# SCO1960 (Hydrolase), Streptomyces coelicolor

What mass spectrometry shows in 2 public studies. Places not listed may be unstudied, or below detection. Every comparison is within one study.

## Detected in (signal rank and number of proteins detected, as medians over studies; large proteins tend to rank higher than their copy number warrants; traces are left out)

cultured cells [#1200 of 1900 (2 studies)]

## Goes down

strain 2H1I vs wild type, in Streptomyces coelicolor colonies grown on SFM agar: 1.9-fold (n=3)
strain 9H1A vs wild type, in Streptomyces coelicolor colonies grown on SFM agar: 1.6-fold (n=3)